Bacteroides thetaiotaomicron Uridine kinase (Uridine monophosphokinase) (BT_2527)

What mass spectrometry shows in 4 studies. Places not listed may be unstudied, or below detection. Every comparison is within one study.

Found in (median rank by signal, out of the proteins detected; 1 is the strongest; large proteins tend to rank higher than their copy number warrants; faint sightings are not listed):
cultured cells (Bacteroides thetaiotaomicron with Agathobacter rectalis)  #200 of 2000 (1 study)
cultured cells  #440 of 1900 (4 studies, 180 to 1100)

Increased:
Bacteroides thetaiotaomicron VPI-5482 cultures in minimal medium | egg-white protein vs glucose as sole carbon source | 3.4x (n=3)
Bacteroides thetaiotaomicron VPI-5482 cultures in minimal medium | mucin vs glucose as sole carbon source | 4.3x (n=3)
Bacteroides thetaiotaomicron VPI-5482 cultures in minimal medium | soy protein vs glucose as sole carbon source | 3.4x (n=3)